**GLB1L (Galactosidase beta 1 like) in Sus scrofa**

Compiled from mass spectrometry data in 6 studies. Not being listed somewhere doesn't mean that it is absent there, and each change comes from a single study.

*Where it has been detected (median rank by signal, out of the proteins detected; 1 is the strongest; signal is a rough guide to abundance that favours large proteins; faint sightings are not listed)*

- sperm	#320 of 1800 (1 study)
- sperm	#350 of 1700 (1 study)
- blood plasma	#490 of 1000 (1 study)
- lung	#2600 of 6100 (1 study)
- kidney	#2200 of 3300 (1 study)
- pancreas	#4600 of 6900 (1 study)